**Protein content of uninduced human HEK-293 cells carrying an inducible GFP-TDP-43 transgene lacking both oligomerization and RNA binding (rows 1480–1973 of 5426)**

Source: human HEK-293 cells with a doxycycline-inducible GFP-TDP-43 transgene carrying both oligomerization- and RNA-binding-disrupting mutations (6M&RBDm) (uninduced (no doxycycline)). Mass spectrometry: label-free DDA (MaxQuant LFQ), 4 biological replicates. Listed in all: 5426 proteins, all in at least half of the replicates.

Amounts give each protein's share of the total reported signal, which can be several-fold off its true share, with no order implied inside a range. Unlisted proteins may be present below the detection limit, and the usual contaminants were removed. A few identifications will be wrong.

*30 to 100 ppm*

| gene | protein name |
| --- | --- |
| AAMP | Angio-associated migratory cell protein |
| AARS2 | Alanine--tRNA ligase, mitochondrial |
| AASDHPPT | L-aminoadipate-semialdehyde dehydrogenase-phosphopantetheinyl transferase |
| AATF | Protein AATF |
| ABCD3 | ATP-binding cassette sub-family D member 3 |
| ABRAXAS2 | BRISC complex subunit Abraxas 2 |
| ACADSB | Short/branched chain specific acyl-CoA dehydrogenase, mitochondrial |
| ACO1 | Cytoplasmic aconitate hydratase |
| ACSL1 | Long-chain-fatty-acid--CoA ligase 1 |
| ADI1 | Acireductone dioxygenase |
| ADK | Adenosine kinase |
| AGFG1 | Arf-GAP domain and FG repeat-containing protein 1 |
| AHCTF1 | Protein ELYS |
| AKAP8 | A-kinase anchor protein 8 |
| AKAP8L | A-kinase anchor protein 8-like |
| AKR7A2 | Aflatoxin B1 aldehyde reductase member 2 |
| ALDH3A2 | Aldehyde dehydrogenase family 3 member A2 |
| AP2A1 | AP-2 complex subunit alpha-1 |
| APEH | Acylamino-acid-releasing enzyme |
| ARF4 | ADP-ribosylation factor 4 |
| ARF5 | ADP-ribosylation factor 5 |
| ARFGAP1 | ADP-ribosylation factor GTPase-activating protein 1 |
| ARGLU1 | Arginine and glutamate-rich protein 1 |
| ARHGAP1 | Rho GTPase-activating protein 1 |
| ARID1A | AT-rich interactive domain-containing protein 1A |
| ARIH1 | E3 ubiquitin-protein ligase ARIH1 |
| ARPC1A | Actin-related protein 2/3 complex subunit 1A |
| ARPC1B | Actin-related protein 2/3 complex subunit 1B |
| ARPC2 | Actin-related protein 2/3 complex subunit 2 |
| ARPC3 | Actin-related protein 2/3 complex subunit 3 |
| ARPC5 | Actin-related protein 2/3 complex subunit 5 |
| ASH2L | Set1/Ash2 histone methyltransferase complex subunit ASH2 |
| ATAD3B | ATPase family AAA domain-containing protein 3B |
| ATG3 | Ubiquitin-like-conjugating enzyme ATG3 |
| ATOX1 | Copper transport protein ATOX1 |
| ATP1B1 | Sodium/potassium-transporting ATPase subunit beta-1 |
| ATP6AP2 | Renin receptor |
| ATP6V0D1 | V-type proton ATPase subunit d 1 |
| ATP6V1C1 | V-type proton ATPase subunit C 1 |
| ATP6V1H | V-type proton ATPase subunit H |
| BAG3 | BAG family molecular chaperone regulator 3 |
| BAG6 | Large proline-rich protein BAG6 |
| BAIAP2 | BAR/IMD domain-containing adapter protein 2 |
| BCAT1 | Branched-chain-amino-acid aminotransferase, cytosolic |
| BLM | RecQ-like DNA helicase BLM |
| BLVRA | Biliverdin reductase A |
| BOD1L1 | Biorientation of chromosomes in cell division protein 1-like 1 |
| BZW2 | eIF5-mimic protein 1 |
| CADM1 | Cell adhesion molecule 1 |
| CASK | Peripheral plasma membrane protein CASK |
| CASP8 | Caspase-8 |
| CBR3 | Carbonyl reductase [NADPH] 3 |
| CBS | Cystathionine beta-synthase |
| CCDC6 | Coiled-coil domain-containing protein 6 |
| CCDC86 | Coiled-coil domain-containing protein 86 |
| CCNB1 | G2/mitotic-specific cyclin-B1 |
| CD2BP2 | CD2 antigen cytoplasmic tail-binding protein 2 |
| CD63 | CD63 antigen |
| CD81 | CD81 antigen |
| CDH2 | Cadherin-2 |
| CDK11A | Cyclin-dependent kinase 11A |
| CDK2 | Cyclin-dependent kinase 2 |
| CEBPZ | CCAAT/enhancer-binding protein zeta |
| CENPF | Centromere protein F |
| CHAF1A | Chromatin assembly factor 1 subunit A |
| CHAMP1 | Chromosome alignment-maintaining phosphoprotein 1 |
| CHD1 | Chromodomain-helicase-DNA-binding protein 1 |
| CKS1B | Cyclin-dependent kinases regulatory subunit 1 |
| CLCC1 | Chloride channel CLIC-like protein 1 |
| CLIP1 | CAP-Gly domain-containing linker protein 1 |
| CLPB | Mitochondrial disaggregase |
| CNOT3 | CCR4-NOT transcription complex subunit 3 |
| COA3 | Cytochrome c oxidase assembly factor 3 homolog, mitochondrial |
| COA7 | Cytochrome c oxidase assembly factor 7 |
| COIL | Coilin |
| COMMD9 | COMM domain-containing protein 9 |
| COPE | Coatomer subunit epsilon |
| COPS6 | COP9 signalosome complex subunit 6 |
| COPS7B | COP9 signalosome complex subunit 7b |
| COPZ1 | Coatomer subunit zeta-1 |
| COX7A2 | Cytochrome c oxidase subunit 7A2, mitochondrial |
| CRABP2 | Cellular retinoic acid-binding protein 2 |
| CREB1 | Cyclic AMP-responsive element-binding protein 1 |
| CREG1 | Protein CREG1 |
| CRTAP | Cartilage-associated protein |
| CSRP2 | Cysteine and glycine-rich protein 2 |
| CSTF1 | Cleavage stimulation factor subunit 1 |
| CSTF3 | Cleavage stimulation factor subunit 3 |
| CTBP1 | C-terminal-binding protein 1 |
| CTNNA2 | Catenin alpha-2 |
| CTNNB1 | Catenin beta-1 |
| CTNNBL1 | Beta-catenin-like protein 1 |
| CUL2 | Cullin-2 |
| CUL3 | Cullin-3 |
| CUTA | Protein CutA |
| CUX1 | Homeobox protein cut-like 1 |
| CWC27 | Spliceosome-associated protein CWC27 homolog |
| CYB5A | Cytochrome b5 |
| CYCS | Cytochrome c |
| CYFIP1 | Cytoplasmic FMR1-interacting protein 1 |
| DCAF7 | DDB1- and CUL4-associated factor 7 |
| DCUN1D5 | DCN1-like protein 5 |
| DDI2 | Protein DDI1 homolog 2 |
| DDX10 | Probable ATP-dependent RNA helicase DDX10 |
| DDX50 | ATP-dependent RNA helicase DDX50 |
| DDX52 | Probable ATP-dependent RNA helicase DDX52 |
| DHX36 | ATP-dependent DNA/RNA helicase DHX36 |
| DIABLO | Diablo IAP-binding mitochondrial protein |
| DIDO1 | Death-inducer obliterator 1 |
| DIMT1 | Dimethyladenosine transferase |
| DLG1 | Disks large homolog 1 |
| DNAAF5 | Dynein axonemal assembly factor 5 |
| DPM1 | Dolichol-phosphate mannosyltransferase subunit 1 |
| DR1 | Protein Dr1 |
| DSC2 | Desmocollin-2 |
| DYNLL1 | Dynein light chain 1, cytoplasmic |
| ECI1 | Enoyl-CoA delta isomerase 1, mitochondrial |
| ECI2 | Enoyl-CoA delta isomerase 2 |
| EEF1E1 | Eukaryotic translation elongation factor 1 epsilon-1 |
| EFHD2 | EF-hand domain-containing protein D2 |
| EHD1 | EH domain-containing protein 1 |
| EHD4 | EH domain-containing protein 4 |
| EIF2AK2 | Interferon-induced, double-stranded RNA-activated protein kinase |
| EIF2B1 | Translation initiation factor eIF2B subunit alpha |
| EIF2B3 | Translation initiation factor eIF2B subunit gamma |
| EMC1 | ER membrane protein complex subunit 1 |
| EMG1 | Ribosomal RNA small subunit methyltransferase NEP1 |
| EML4 | Echinoderm microtubule-associated protein-like 4 |
| EMSY | BRCA2-interacting transcriptional repressor EMSY |
| ENY2 | Transcription and mRNA export factor ENY2 |
| ESF1 | ESF1 homolog |
| ESYT2 | Extended synaptotagmin-2 |
| EXOSC6 | Exosome complex component MTR3 |
| FAF2 | FAS-associated factor 2 |
| FAHD2A/FAHD2B | Oxaloacetate tautomerase FAHD2A, mitochondrial |
| FAM136A | Protein FAM136A |
| FAM3C | Protein FAM3C |
| FKBP11 | Peptidyl-prolyl cis-trans isomerase FKBP11 |
| FKBP8 | Peptidyl-prolyl cis-trans isomerase FKBP8 |
| FLII | Protein flightless-1 homolog |
| FMR1 | Fragile X messenger ribonucleoprotein 1 |
| FTO | Alpha-ketoglutarate-dependent dioxygenase FTO |
| FXN | Frataxin, mitochondrial |
| FXR2 | RNA-binding protein FXR2 |
| GALK1 | Galactokinase |
| GALNT2 | Polypeptide N-acetylgalactosaminyltransferase 2 |
| GAPVD1 | GTPase-activating protein and VPS9 domain-containing protein 1 |
| GATAD2A | Transcriptional repressor p66-alpha |
| GATAD2B | Transcriptional repressor p66-beta |
| GBF1 | Golgi-specific brefeldin A-resistance guanine nucleotide exchange factor 1 |
| GCC2 | GRIP and coiled-coil domain-containing protein 2 |
| GINS3 | DNA replication complex GINS protein PSF3 |
| GLUL | Glutamine synthetase |
| GNA11 | Guanine nucleotide-binding protein subunit alpha-11 |
| GNAI2 | Guanine nucleotide-binding protein G(i) subunit alpha-2 |
| GNG5 | Guanine nucleotide-binding protein G(I)/G(S)/G(O) subunit gamma-5 |
| GNL3L | Guanine nucleotide-binding protein-like 3-like protein |
| GNPDA1 | Glucosamine-6-phosphate deaminase 1 |
| GOLGA3 | Golgin subfamily A member 3 |
| GORASP2 | Golgi reassembly-stacking protein 2 |
| GPD2 | Glycerol-3-phosphate dehydrogenase, mitochondrial |
| GPHN | Gephyrin |
| GRHPR | Glyoxylate reductase/hydroxypyruvate reductase |
| GRIPAP1 | GRIP1-associated protein 1 |
| GSS | Glutathione synthetase |
| GTF3C1 | General transcription factor 3C polypeptide 1 |
| GTF3C5 | General transcription factor 3C polypeptide 5 |
| GTPBP1 | GTP-binding protein 1 |
| H1-0 | Histone H1.0 |
| HACL1 | 2-hydroxyacyl-CoA lyase 1 |
| HAUS1 | HAUS augmin-like complex subunit 1 |
| HDAC2 | Histone deacetylase 2 |
| HDDC2 | 5'-deoxynucleotidase HDDC2 |
| HDHD5 | Haloacid dehalogenase-like hydrolase domain-containing 5 |
| HEATR3 | HEAT repeat-containing protein 3 |
| HEXA | Beta-hexosaminidase subunit alpha |
| HEXIM1 | Protein HEXIM1 |
| HGS | Hepatocyte growth factor-regulated tyrosine kinase substrate |
| HIBCH | 3-hydroxyisobutyryl-CoA hydrolase, mitochondrial |
| HK2 | Hexokinase-2 |
| HMBS | Porphobilinogen deaminase |
| HMGA1 | High mobility group protein HMG-I/HMG-Y |
| HMMR | Hyaluronan mediated motility receptor |
| HSD17B12 | Very-long-chain 3-oxoacyl-CoA reductase |
| HSDL2 | Hydroxysteroid dehydrogenase-like protein 2 |
| IGBP1 | Immunoglobulin-binding protein 1 |
| IGF2R | Cation-independent mannose-6-phosphate receptor |
| IKBIP | Inhibitor of nuclear factor kappa-B kinase-interacting protein |
| IPO11 | Importin-11 |
| IVD | Isovaleryl-CoA dehydrogenase, mitochondrial |
| KCTD12 | BTB/POZ domain-containing protein KCTD12 |
| KDM3B | Lysine-specific demethylase 3B |
| KIF1A | Kinesin-like protein KIF1A |
| KIF23 | Kinesin-like protein KIF23 |
| KPNA4 | Importin subunit alpha-3 |
| KRI1 | Protein KRI1 homolog |
| LACTB2 | Endoribonuclease LACTB2 |
| LAMP1 | Lysosome-associated membrane glycoprotein 1 |
| LAMTOR1 | Ragulator complex protein LAMTOR1 |
| LAMTOR5 | Ragulator complex protein LAMTOR5 |
| LARP4 | La-related protein 4 |
| LARP4B | La-related protein 4B |
| LARP7 | La-related protein 7 |
| LIG1 | DNA ligase 1 |
| LSM3 | U6 snRNA-associated Sm-like protein LSm3 |
| LSM4 | U6 snRNA-associated Sm-like protein LSm4 |
| LSM6 | U6 snRNA-associated Sm-like protein LSm6 |
| LTV1 | Protein LTV1 homolog |
| LUC7L | Putative RNA-binding protein Luc7-like 1 |
| LUZP1 | Leucine zipper protein 1 |
| MAGED2 | Melanoma-associated antigen D2 |
| MAGOH | Protein mago nashi homolog |
| MAP2K1 | Dual specificity mitogen-activated protein kinase kinase 1 |
| MAPRE2 | Microtubule-associated protein RP/EB family member 2 |
| MCCC2 | Methylcrotonoyl-CoA carboxylase beta chain, mitochondrial |
| MCFD2 | Multiple coagulation factor deficiency protein 2 |
| MEPCE | 7SK snRNA methylphosphate capping enzyme |
| MESD | LRP chaperone MESD |
| MFAP1 | Microfibrillar-associated protein 1 |
| MIPEP | Mitochondrial intermediate peptidase |
| MIX23 | Protein MIX23 |
| MLEC | Malectin |
| MOB1A/MOB1B | MOB kinase activator 1A |
| MPHOSPH10 | U3 small nucleolar ribonucleoprotein protein MPP10 |
| MPRIP | Myosin phosphatase Rho-interacting protein |
| MRI1 | Methylthioribose-1-phosphate isomerase |
| MRPL11 | Large ribosomal subunit protein uL11m |
| MRPL16 | Large ribosomal subunit protein uL16m |
| MRPL19 | Large ribosomal subunit protein bL19m |
| MRPL23 | Large ribosomal subunit protein uL23m |
| MRPL24 | Large ribosomal subunit protein uL24m |
| MRPL38 | Large ribosomal subunit protein mL38 |
| MRPL39 | Large ribosomal subunit protein mL39 |
| MRPL45 | Large ribosomal subunit protein mL45 |
| MRPL46 | Large ribosomal subunit protein mL46 |
| MRPL50 | Large ribosomal subunit protein mL50 |
| MRPS2 | Small ribosomal subunit protein uS2m |
| MRPS23 | Small ribosomal subunit protein mS23 |
| MRPS34 | Small ribosomal subunit protein mS34 |
| MRPS35 | Small ribosomal subunit protein mS35 |
| MRPS7 | Small ribosomal subunit protein uS7m |
| MRRF | Ribosome-recycling factor, mitochondrial |
| MTAP | S-methyl-5'-thioadenosine phosphorylase |
| MTCH2 | Mitochondrial carrier homolog 2 |
| MYO1C | Unconventional myosin-Ic |
| MYO1D | Unconventional myosin-Id |
| MYO6 | Unconventional myosin-VI |
| NAA25 | N-alpha-acetyltransferase 25, NatB auxiliary subunit |
| NAPA | Alpha-soluble NSF attachment protein |
| NAPG | Gamma-soluble NSF attachment protein |
| NCBP1 | Nuclear cap-binding protein subunit 1 |
| NCKAP1 | Nck-associated protein 1 |
| NCOA2 | Nuclear receptor coactivator 2 |
| NDRG3 | Protein NDRG3 |
| NDUFA5 | NADH dehydrogenase [ubiquinone] 1 alpha subcomplex subunit 5 |
| NDUFAF4 | NADH dehydrogenase [ubiquinone] 1 alpha subcomplex assembly factor 4 |
| NDUFB11 | NADH dehydrogenase [ubiquinone] 1 beta subcomplex subunit 11, mitochondrial |
| NDUFS3 | NADH dehydrogenase [ubiquinone] iron-sulfur protein 3, mitochondrial |
| NEDD8 | Ubiquitin-like protein NEDD8 |
| NELFB | Negative elongation factor B |
| NHLRC2 | NHL repeat-containing protein 2 |
| NIPBL | Nipped-B-like protein |
| NIPSNAP1 | Protein NipSnap homolog 1 |
| NIPSNAP2 | Protein NipSnap homolog 2 |
| NIT2 | Omega-amidase NIT2 |
| NLN | Neurolysin, mitochondrial |
| NOC4L | Nucleolar complex protein 4 homolog |
| NOL10 | Nucleolar protein 10 |
| NOL6 | Nucleolar protein 6 |
| NOL9 | Polynucleotide 5'-hydroxyl-kinase NOL9 |
| NOP16 | Nucleolar protein 16 |
| NOP53 | Ribosome biogenesis protein NOP53 |
| NSD2 | Histone-lysine N-methyltransferase NSD2 |
| NSD3 | Histone-lysine N-methyltransferase NSD3 |
| NSDHL | Sterol-4-alpha-carboxylate 3-dehydrogenase, decarboxylating |
| NT5DC1 | 5'-nucleotidase domain-containing protein 1 |
| NTMT1 | N-terminal Xaa-Pro-Lys N-methyltransferase 1 |
| NUDCD2 | NudC domain-containing protein 2 |
| NUP37 | Nucleoporin Nup37 |
| NUP58 | Nucleoporin p58/p45 |
| NXF1 | Nuclear RNA export factor 1 |
| OCIAD1 | OCIA domain-containing protein 1 |
| OCLN | Occludin |
| OGA | Protein O-GlcNAcase |
| OGFOD1 | Prolyl 3-hydroxylase OGFOD1 |
| OGFR | Opioid growth factor receptor |
| OSBP | Oxysterol-binding protein 1 |
| P3H1 | Prolyl 3-hydroxylase 1 |
| PAFAH1B1 | Platelet-activating factor acetylhydrolase IB subunit beta |
| PALLD | Palladin |
| PAM16 | Mitochondrial import inner membrane translocase subunit TIM16 |
| PAPSS1 | Bifunctional 3'-phosphoadenosine 5'-phosphosulfate synthase 1 |
| PAPSS2 | Bifunctional 3'-phosphoadenosine 5'-phosphosulfate synthase 2 |
| PARD3 | Partitioning defective 3 homolog |
| PBK | Lymphokine-activated killer T-cell-originated protein kinase |
| PCNP | PEST proteolytic signal-containing nuclear protein |
| PCNT | Pericentrin |
| PDCD6 | Programmed cell death protein 6 |
| PDHX | Pyruvate dehydrogenase protein X component, mitochondrial |
| PDS5B | Sister chromatid cohesion protein PDS5 homolog B |
| PDXDC1 | Pyridoxal-dependent decarboxylase domain-containing protein 1 |
| PEF1 | Peflin |
| PELO | Protein pelota homolog |
| PGM2 | Phosphopentomutase |
| PHAX | Phosphorylated adapter RNA export protein |
| PHKG2 | Phosphorylase b kinase gamma catalytic chain, liver/testis isoform |
| PHPT1 | 14 kDa phosphohistidine phosphatase |
| PKN1 | Serine/threonine-protein kinase N1 |
| PKN2 | Serine/threonine-protein kinase N2 |
| PLAA | Phospholipase A-2-activating protein |
| PLD3 | 5'-3' exonuclease PLD3 |
| PLIN3 | Perilipin-3 |
| PLOD1 | Procollagen-lysine,2-oxoglutarate 5-dioxygenase 1 |
| PLS1 | Plastin-1 |
| PML | Protein PML |
| POLA2 | DNA polymerase alpha subunit B |
| POLR1A | DNA-directed RNA polymerase I subunit RPA1 |
| POLRMT | DNA-directed RNA polymerase, mitochondrial |
| POMP | Proteasome maturation protein |
| POP1 | Ribonucleases P/MRP protein subunit POP1 |
| PPAN | Suppressor of SWI4 1 homolog |
| PPME1 | Protein phosphatase methylesterase 1 |
| PPP1CA | Serine/threonine-protein phosphatase PP1-alpha catalytic subunit |
| PPP6R1 | Serine/threonine-protein phosphatase 6 regulatory subunit 1 |
| PPP6R3 | Serine/threonine-protein phosphatase 6 regulatory subunit 3 |
| PREP | Prolyl endopeptidase |
| PRIM2 | DNA primase large subunit |
| PRKAA1 | 5'-AMP-activated protein kinase catalytic subunit alpha-1 |
| PRKAR2A | cAMP-dependent protein kinase type II-alpha regulatory subunit |
| PRMT3 | Protein arginine N-methyltransferase 3 |
| PRPF31 | U4/U6 small nuclear ribonucleoprotein Prp31 |
| PSMB3 | Proteasome subunit beta type-3 |
| PTPA | Serine/threonine-protein phosphatase 2A activator |
| PTPN1 | Tyrosine-protein phosphatase non-receptor type 1 |
| PTRHD1 | Putative peptidyl-tRNA hydrolase PTRHD1 |
| PUM1 | Pumilio homolog 1 |
| PUS1 | Pseudouridylate synthase 1 homolog |
| PWP2 | Periodic tryptophan protein 2 homolog |
| PYM1 | Partner of Y14 and mago |
| QRICH1 | Transcriptional regulator QRICH1 |
| RAB18 | Ras-related protein Rab-18 |
| RAB35 | Ras-related protein Rab-35 |
| RAB3GAP1 | Rab3 GTPase-activating protein catalytic subunit |
| RAB3GAP2 | Rab3 GTPase-activating protein non-catalytic subunit |
| RAB8A | Ras-related protein Rab-8A |
| RAB9A | Ras-related protein Rab-9A |
| RABGGTA | Geranylgeranyl transferase type-2 subunit alpha |
| RAD21 | Double-strand-break repair protein rad21 homolog |
| RAD51 | DNA repair protein RAD51 homolog 1 |
| RBBP6 | E3 ubiquitin-protein ligase RBBP6 |
| RBM22 | Pre-mRNA-splicing factor RBM22 |
| RBM27 | RNA-binding protein 27 |
| RBM34 | RNA-binding protein 34 |
| RBM42 | RNA-binding protein 42 |
| RECQL | ATP-dependent DNA helicase Q1 |
| REXO2 | Oligoribonuclease, mitochondrial |
| RFC1 | Replication factor C subunit 1 |
| RFC5 | Replication factor C subunit 5 |
| RHEB | GTP-binding protein Rheb |
| RHOT2 | Mitochondrial Rho GTPase 2 |
| RIDA | 2-iminobutanoate/2-iminopropanoate deaminase |
| RLIG1 | RNA ligase 1 |
| RNASEH2A | Ribonuclease H2 subunit A |
| RNASEH2B | Ribonuclease H2 subunit B |
| RNASEH2C | Ribonuclease H2 subunit C |
| RNF114 | E3 ubiquitin-protein ligase RNF114 |
| RNF2 | E3 ubiquitin-protein ligase RING2 |
| RNF20 | E3 ubiquitin-protein ligase BRE1A |
| ROCK2 | Rho-associated protein kinase 2 |
| RPF2 | Ribosome production factor 2 homolog |
| RPRD1A | Regulation of nuclear pre-mRNA domain-containing protein 1A |
| RPS29 | Small ribosomal subunit protein uS14 |
| RRM2 | Ribonucleoside-diphosphate reductase subunit M2 |
| RTF1 | RNA polymerase-associated protein RTF1 homolog |
| RTN3 | Reticulon-3 |
| SCAF11 | Protein SCAF11 |
| SCAF4 | SR-related and CTD-associated factor 4 |
| SCAF8 | SR-related and CTD-associated factor 8 |
| SCAMP1 | Secretory carrier-associated membrane protein 1 |
| SCML2 | Sex comb on midleg-like protein 2 |
| SCO1 | Protein SCO1 homolog, mitochondrial |
| SCO2 | Protein SCO2 homolog, mitochondrial |
| SCRN1 | Secernin-1 |
| SDAD1 | Protein SDA1 homolog |
| SDCBP | Syntenin-1 |
| SEC23B | Protein transport protein Sec23B |
| SEC31A | Protein transport protein Sec31A |
| SEC61B | Protein transport protein Sec61 subunit beta |
| SEC63 | Translocation protein SEC63 homolog |
| SF3A2 | Splicing factor 3A subunit 2 |
| SFSWAP | Splicing factor, suppressor of white-apricot homolog |
| SGTB | Small glutamine-rich tetratricopeptide repeat-containing protein beta |
| SIN3A | Paired amphipathic helix protein Sin3a |
| SKIC2 | Superkiller complex protein 2 |
| SLC25A24 | Mitochondrial adenyl nucleotide antiporter SLC25A24 |
| SLC25A6 | ADP/ATP translocase 3 |
| SLC4A1AP | Kanadaptin |
| SLFN11 | Schlafen family member 11 |
| SLU7 | Pre-mRNA-splicing factor SLU7 |
| SMARCD2 | SWI/SNF-related matrix-associated actin-dependent regulator of chromatin subfamily D member 2 |
| SMARCE1 | SWI/SNF-related matrix-associated actin-dependent regulator of chromatin subfamily E member 1 |
| SNAP23 | Synaptosomal-associated protein 23 |
| SNCA | Alpha-synuclein |
| SNRNP40 | U5 small nuclear ribonucleoprotein 40 kDa protein |
| SNX1 | Sorting nexin-1 |
| SPC24 | Kinetochore protein Spc24 |
| SPCS2 | Signal peptidase complex subunit 2 |
| SPECC1 | Cytospin-B |
| SRSF4 | Serine/arginine-rich splicing factor 4 |
| SRSF5 | Serine/arginine-rich splicing factor 5 |
| SSR4 | Translocon-associated protein subunit delta |
| STAG2 | Cohesin subunit SA-2 |
| STAM | Signal transducing adapter molecule 1 |
| STIM1 | Stromal interaction molecule 1 |
| STRN3 | Striatin-3 |
| STT3A | Dolichyl-diphosphooligosaccharide--protein glycosyltransferase subunit STT3A |
| STX12 | Syntaxin-12 |
| SUCLG1 | Succinate--CoA ligase [ADP/GDP-forming] subunit alpha, mitochondrial |
| SUGP2 | SURP and G-patch domain-containing protein 2 |
| SULT1A1/SULT1A2 | Sulfotransferase 1A1 |
| SUMF2 | Inactive C-alpha-formylglycine-generating enzyme 2 |
| SUPV3L1 | ATP-dependent RNA helicase SUPV3L1, mitochondrial |
| SYMPK | Symplekin |
| TACC3 | Transforming acidic coiled-coil-containing protein 3 |
| TARS2 | Threonine--tRNA ligase, mitochondrial |
| TBCD | Tubulin-specific chaperone D |
| TCAF1 | TRPM8 channel-associated factor 1 |
| TERF2IP | Telomeric repeat-binding factor 2-interacting protein 1 |
| TEX10 | Testis-expressed protein 10 |
| TEX264 | Testis-expressed protein 264 |
| THNSL1 | Threonine synthase-like 1 |
| THOC3 | THO complex subunit 3 |
| THUMPD3 | tRNA (guanine(6)-N(2))-methyltransferase THUMP3 |
| TIMM13 | Mitochondrial import inner membrane translocase subunit Tim13 |
| TJP1 | Tight junction protein 1 |
| TLE3 | Transducin-like enhancer protein 3 |
| TM9SF3 | Transmembrane 9 superfamily member 3 |
| TMA16 | Translation machinery-associated protein 16 |
| TMED2 | Transmembrane emp24 domain-containing protein 2 |
| TMED4 | Transmembrane emp24 domain-containing protein 4 |
| TNPO3 | Transportin-3 |
| TOMM40 | Mitochondrial import receptor subunit TOM40 homolog |
| TOR1AIP1 | Torsin-1A-interacting protein 1 |
| TOR1AIP2 | Torsin-1A-interacting protein 2 |
| TPD52 | Tumor protein D52 |
| TRAPPC3 | Trafficking protein particle complex subunit 3 |
| TRIM33 | E3 ubiquitin-protein ligase TRIM33 |
| TRIP11 | Thyroid receptor-interacting protein 11 |
| TRIP13 | Pachytene checkpoint protein 2 homolog |
| TRMT1 | tRNA (guanine(26)-N(2))-dimethyltransferase |
| TRMT1L | tRNA (guanine(27)-N(2))-dimethyltransferase |
| TRMT2A | tRNA (uracil-5-)-methyltransferase homolog A |
| TRMT6 | tRNA (adenine(58)-N(1))-methyltransferase non-catalytic subunit TRM6 |
| TRMT61A | tRNA (adenine(58)-N(1))-methyltransferase catalytic subunit TRMT61A |
| TSNAX | Translin-associated protein X |
| TSPAN3 | Tetraspanin-3 |
| TTC4 | Tetratricopeptide repeat protein 4 |
| TUBGCP2 | Gamma-tubulin complex component 2 |
| TXNDC9 | Thioredoxin domain-containing protein 9 |
| UBA3 | NEDD8-activating enzyme E1 catalytic subunit |
| UBE2C | Ubiquitin-conjugating enzyme E2 C |
| UBE2E1 | Ubiquitin-conjugating enzyme E2 E1 |
| UBLCP1 | Ubiquitin-like domain-containing CTD phosphatase 1 |
| UBR5 | E3 ubiquitin-protein ligase UBR5 |
| UBXN7 | UBX domain-containing protein 7 |
| UCK2 | Uridine-cytidine kinase 2 |
| UFD1 | Ubiquitin recognition factor in ER-associated degradation protein 1 |
| UFL1 | E3 UFM1-protein ligase 1 |
| UGP2 | UTP--glucose-1-phosphate uridylyltransferase |
| UMPS | Uridine 5'-monophosphate synthase |
| UQCC2 | Ubiquinol-cytochrome c reductase complex assembly factor 2 |
| URI1 | Unconventional prefoldin RPB5 interactor 1 |
| USP15 | Ubiquitin carboxyl-terminal hydrolase 15 |
| UTP15 | U3 small nucleolar RNA-associated protein 15 homolog |
| UTP18 | U3 small nucleolar RNA-associated protein 18 homolog |
| UTRN | Utrophin |
| VAMP3 | Vesicle-associated membrane protein 3 |
| WAPL | Wings apart-like protein homolog |
| WDR18 | WD repeat-containing protein 18 |
| WDR43 | WD repeat-containing protein 43 |
| WDR44 | WD repeat-containing protein 44 |
| WDR5 | WD repeat-containing protein 5 |
| WDR75 | WD repeat-containing protein 75 |
| WDR82 | WD repeat-containing protein 82 |
| WTAP | Pre-mRNA-splicing regulator WTAP |
| XAB2 | Pre-mRNA-splicing factor SYF1 |
| YARS2 | Tyrosine--tRNA ligase, mitochondrial |
| YKT6 | Synaptobrevin homolog YKT6 |
| YTHDC2 | 3'-5' RNA helicase YTHDC2 |
| YY1 | Transcriptional repressor protein YY1 |
| ZCCHC8 | Zinc finger CCHC domain-containing protein 8 |
| ZNF598 | E3 ubiquitin-protein ligase ZNF598 |
| ZPR1 | Zinc finger protein ZPR1 |
| ZW10 | Centromere/kinetochore protein zw10 homolog |